# Proteins co-purifying with TRB1-GFP from Arabidopsis thaliana leaf nuclei, compared with an EDS1-GFP control

TELOMERE REPEAT BINDING FACTORS (TRBs) are small plant DNA-binding proteins that recognise telo-box motifs in gene promoters and recruit chromatin regulators. These include the activating PEAT complex, linked to histone acetylation, and the repressive Polycomb complex PRC2. Nuclei were purified from leaves of plants overexpressing TRB1 fused to GFP, and the fusion was pulled down with GFP-binding beads. Pull-downs of an unrelated GFP fusion, EDS1-GFP, served as the background control.

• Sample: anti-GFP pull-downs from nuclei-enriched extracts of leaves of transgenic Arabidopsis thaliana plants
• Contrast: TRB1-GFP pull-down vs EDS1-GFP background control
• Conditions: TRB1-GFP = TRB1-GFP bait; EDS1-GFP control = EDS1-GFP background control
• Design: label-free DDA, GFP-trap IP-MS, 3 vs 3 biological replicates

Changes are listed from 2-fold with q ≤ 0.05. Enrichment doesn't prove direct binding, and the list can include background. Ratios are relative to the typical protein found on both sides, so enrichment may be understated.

Of 861 proteins compared, 80 were enriched.

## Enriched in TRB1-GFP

| Id | Protein name | Fold | Replicates agreeing | q |
| --- | --- | --- | --- | --- |
| TRB1 | Telomere repeat-binding factor 1 | 5300× | 3/3 | 8e-07 |
| AT4G32620 | Enhancer of polycomb-like transcription factor protein | 34× | 3/3 | 0.001 |
| UBP5 | Ubiquitin carboxyl-terminal hydrolase 5 | 20× | 3/3 | 0.0001 |
| ARID5 | AT-rich interactive domain-containing protein 5 | 12× | 3/3 | 0.001 |
| CHR4 | Protein CHROMATIN REMODELING 4 | 11× | 3/3 | 0.02 |
| ARID3 | AT-rich interactive domain-containing protein 3 | 9.3× | 3/3 | 0.001 |
| CHR12 | Probable ATP-dependent DNA helicase CHR12 | 8.4× | 3/3 | 0.002 |
| AT5G10710 | INVOLVED IN: chromosome segregation, cell division | 8.1× | 3/3 | 0.002 |
| ARID6 | AT-rich interactive domain-containing protein 6 | 7.7× | 3/3 | 0.0008 |
| AT2G17930.1 | Phosphatidylinositol 3- and 4-kinase family protein with FAT domain | 5.8× | 3/3 | 0.02 |
| UPL3 | E3 ubiquitin-protein ligase UPL3 | 5.7× | 3/3 | 0.002 |
| RLT2 | Homeobox-DDT domain protein RLT2 | 5.6× | 3/3 | 0.001 |
| AT3G58110.2 | unknown protein | 5.3× | 3/3 | 0.003 |
| AT5G03780.1 | TRF-like 10 | 5.3× | 3/3 | 0.05 |
| RLT1 | Homeobox-DDT domain protein RLT1 | 4.6× | 3/3 | 0.003 |
| CBP60C | Calmodulin-binding protein 60 C | 4.5× | 3/3 | 0.05 |
| STIPL1 | Septin and tuftelin-interacting protein 1 homolog 1 | 4.3× | 3/3 | 0.03 |
| FGT1 | Protein FORGETTER 1 | 4.3× | 3/3 | 0.003 |
| SNL2 | Paired amphipathic helix protein Sin3-like 2 | 4.1× | 3/3 | 0.003 |
| ULP2B | Probable ubiquitin-like-specific protease 2B | 4× | 3/3 | 0.03 |
| PKL | CHD3-type chromatin-remodeling factor PICKLE | 4× | 3/3 | 0.002 |
| AT3G54760 | dentin sialophosphoprotein-related | 4× | 3/3 | 0.003 |
| CHR17 | ISWI chromatin-remodeling complex ATPase CHR17 | 4× | 3/3 | 0.003 |
| AT5G01400.1 | HEAT repeat-containing protein | 3.9× | 3/3 | 0.006 |
| SWI3B | SWI/SNF complex subunit SWI3B | 3.9× | 3/3 | 0.006 |
| HAT | Zinc finger BED domain-containing protein DAYSLEEPER | 3.7× | 3/3 | 0.001 |
| At1g10490 | RNA cytidine acetyltransferase 1 | 3.6× | 3/3 | 0.006 |
| CBP60B | Calmodulin-binding protein 60 B | 3.5× | 3/3 | 0.006 |
| BRM | ATP-dependent helicase BRM | 3.5× | 3/3 | 0.001 |
| At2g44730 | Alcohol dehydrogenase transcription factor Myb/SANT-like family protein | 3.4× | 3/3 | 0.003 |
| CAMTA3 | Calmodulin-binding transcription activator 3 | 3.4× | 3/3 | 0.004 |
| At3g19120 | PIF / Ping-Pong family of plant transposases | 3.3× | 3/3 | 0.007 |
| At3g45830 | unknown protein | 3.3× | 3/3 | 0.02 |
| AT3G06670.1 | binding | 3.2× | 3/3 | 0.03 |
| NERD | Zinc finger CCCH domain-containing protein 19 | 3.2× | 3/3 | 0.02 |
| CHR11 | ISWI chromatin-remodeling complex ATPase CHR11 | 3.2× | 3/3 | 0.001 |
| PDS5A | Sister chromatid cohesion protein PDS5 homolog A | 3.1× | 3/3 | 0.001 |
| HMGB9 | High mobility group B protein 9 | 3.1× | 3/3 | 0.02 |
| PRP31 | U4/U6 small nuclear ribonucleoprotein Prp31 homolog | 3.1× | 3/3 | 0.02 |
| UPL1/UPL2 | E3 ubiquitin-protein ligase UPL1 | 3.1× | 3/3 | 0.009 |
| SWI3A | SWI/SNF complex subunit SWI3A | 3× | 3/3 | 0.02 |
| STA1 | Protein STABILIZED1 | 3× | 3/3 | 0.03 |
| CUV | Pre-mRNA-splicing factor ATP-dependent RNA helicase DEAH7 | 3× | 3/3 | 0.02 |
| RRP5 | rRNA biogenesis protein RRP5 | 3× | 3/3 | 0.04 |
| At2g21440 | RNA-binding (RRM/RBD/RNP motifs) family protein | 2.9× | 3/3 | 0.05 |
| CSN1 | COP9 signalosome complex subunit 1 | 2.9× | 3/3 | 0.02 |
| RH14 | DEAD-box ATP-dependent RNA helicase 14 | 2.9× | 3/3 | 0.02 |
| KNAT3 | Homeobox protein knotted-1-like 3 | 2.9× | 3/3 | 0.003 |
| RH51 | DEAD-box ATP-dependent RNA helicase 51 | 2.8× | 3/3 | 0.03 |
| RPL7A | Large ribosomal subunit protein uL30z | 2.5× | 3/3 | 0.02 |
| AL4 | PHD finger protein ALFIN-LIKE 4 | 2.5× | 3/3 | 0.03 |
| SWO1 | Protein SWOLLEN 1 | 2.5× | 3/3 | 0.02 |
| AT2G36480 | ENTH/VHS family protein | 2.5× | 3/3 | 0.02 |
| At1g50620 | RING/FYVE/PHD zinc finger superfamily protein | 2.5× | 3/3 | 0.03 |
| NSN1 | Guanine nucleotide-binding protein-like NSN1 | 2.3× | 3/3 | 0.02 |
| At3g22520 | unknown protein | 2.3× | 3/3 | 0.02 |
| SUMO2 | Small ubiquitin-related modifier 2 | 2.3× | 3/3 | 0.03 |
| TAF5 | Transcription initiation factor TFIID subunit 5 | 2.2× | 3/3 | 0.02 |
| At5g67630 | P-loop containing nucleoside triphosphate hydrolases superfamily protein | 2.2× | 3/3 | 0.003 |
| RH7 | DEAD-box ATP-dependent RNA helicase 7 | 2.2× | 3/3 | 0.01 |
| SMC3 | Structural maintenance of chromosomes protein 3 | 2.1× | 3/3 | 0.01 |
| MSI1 | Histone-binding protein MSI1 | 2.1× | 3/3 | 0.02 |
| AT5G08450.3 | FUNCTIONS IN: molecular_function unknown | 2.1× | 3/3 | 0.02 |
| RIN1 | RuvB-like protein 1 | 2.1× | 3/3 | 0.007 |
| RPL32A | Large ribosomal subunit protein eL32z | 2.1× | 3/3 | 0.04 |
| GT-2 | Trihelix transcription factor GT-2 | 2.1× | 3/3 | 0.03 |
| PDP3 | PWWP domain-containing protein 3 | 2.1× | 3/3 | 0.02 |
| At3g08020 | PHD finger family protein | 2.1× | 3/3 | 0.05 |
| JMJ14 | Lysine-specific demethylase JMJ14 | 2.1× | 3/3 | 0.05 |
| MTA | N(6)-adenosine-methyltransferase MT-A70-like | 2× | 3/3 | 0.03 |

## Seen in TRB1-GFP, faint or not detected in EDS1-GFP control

| Id | Protein name | Replicates detected |
| --- | --- | --- |
| NUP50A | Nuclear pore complex protein NUP50A | 3/3 |
| At3g17460 | PHD finger family protein | 3/3 |
| At5g04670 | Enhancer of polycomb-like transcription factor protein | 3/3 |
| AT4G15020.2 | hAT transposon superfamily | 3/3 |
| ATRX | Protein CHROMATIN REMODELING 20 | 3/3 |
| VIR | Protein virilizer homolog | 3/3 |
| FHY3 | Protein FAR-RED ELONGATED HYPOCOTYL 3 | 3/3 |
| NAC050 | NAC domain containing protein 50 | 3/3 |
| LUH | Transcriptional corepressor LEUNIG_HOMOLOG | 3/3 |
| INO80 | Chromatin-remodeling ATPase INO80 | 3/3 |

Besides the bait, the most enriched proteins include known PEAT components: the Enhancer of polycomb-like proteins, UBP5 and ARID5, along with the related ARID3 and ARID6 proteins. Several chromatin remodelling ATPases (CHR4, CHR11, CHR12, CHR17, PICKLE, INO80) also co-purify. The bait was overexpressed from the 35S promoter, so some partners may be captured at levels beyond those found at natural TRB1 levels.